== MIC27 (MICOS complex subunit MIC27) in Saccharomyces cerevisiae ==

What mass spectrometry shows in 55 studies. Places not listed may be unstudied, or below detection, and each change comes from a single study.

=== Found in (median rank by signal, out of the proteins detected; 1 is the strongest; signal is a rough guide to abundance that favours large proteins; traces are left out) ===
- meiotic cells: no. 1100 of 2600 (1 study)
- colonies: no. 1300 of 2500 (1 study)
- cultured cells: no. 1600 of 3600 (38 studies, middle half 1300 to 2100)

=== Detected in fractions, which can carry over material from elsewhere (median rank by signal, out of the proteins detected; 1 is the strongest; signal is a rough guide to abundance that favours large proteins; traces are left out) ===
- cultured cells, mitochondria: no. 230 of 2600 (7 studies, 190 to 880)
- cultured cells, vacuolar membrane: no. 260 of 2600 (1 study)
- cultured cells, 3,000 g pellet: no. 870 of 3900 (1 study)
- cultured cells, ER membranes, Rtn1 immunoisolation: no. 680 of 2300 (1 study)
- cultured cells, 1,000 g pellet: no. 990 of 3900 (1 study)

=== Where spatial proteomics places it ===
- mitochondrion: yeast cells

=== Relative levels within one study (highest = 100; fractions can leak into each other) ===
- fractions of cultured cells: carbonate-washed membranes 100, ER membranes, Rtn1 immunoisolation 83, crude membranes 41, whole 32
- fractions of cultured cells: 3,000 g pellet 100, 1,000 g pellet 85, 6,000 g pellet 27

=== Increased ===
- Saccharomyces cerevisiae cells | ethanol vs glucose as carbon source, wild type | 13× (n=4)
- whole cells of Saccharomyces cerevisiae strain BY4741 | oleate vs glucose as carbon source | 1.8× (n=4)

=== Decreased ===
- Saccharomyces cerevisiae chemostat cultures at dilution rate 0.2 per hour | nitrogen limitation (C/N 50) vs carbon limitation | 1.6× (n=2)
- chromatin fraction of alpha-factor G1-arrested Saccharomyces cerevisiae cells | Zeocin vs untreated, in wild-type cells | 1.4× (n=3)
- Saccharomyces cerevisiae cells | 2 h recovery vs YPE growth, wild type | 1.6× (n=3)
- clarified lysate of Saccharomyces cerevisiae BY4742 cells from log-phase culture | desiccated and rehydrated soluble fraction vs total lysate | quantified only in total lysate (n=3)

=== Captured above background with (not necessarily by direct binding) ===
- pull-downs from Saccharomyces cerevisiae cell lysates | microcystin-LR beads (rapamycin-treated cells) vs empty beads | 3.2× (n=3)
- pull-downs from Saccharomyces cerevisiae cell lysates | microcystin-LR beads (exponentially growing cells) vs empty beads | 3× (n=3)
- Protein A affinity purifications from Saccharomyces cerevisiae mitochondria | Mic60-PA pull-down vs untagged wild-type control | 280× (n=4)
- Psd1-His containing complexes from mitochondria of Saccharomyces cerevisiae | Psd1-His vs untagged wild type | 2.8× (n=4)
- streptavidin pull-downs of biotinylated proteins from isolated mitochondria of Saccharomyces cerevisiae | intermembrane space APEX vs no APEX, wild type | 31× (n=4)

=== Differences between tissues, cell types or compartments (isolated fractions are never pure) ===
- Saccharomyces cerevisiae cells expressing Elo3 bait grown in SCD complete medium | Elo3-isolated ER membranes vs whole cell lysate | 3.6× higher (n=3)
- Saccharomyces cerevisiae cells expressing Rtn1 bait grown in SCD complete medium | Rtn1-isolated ER membranes vs whole cell lysate | 3.6× higher (n=3)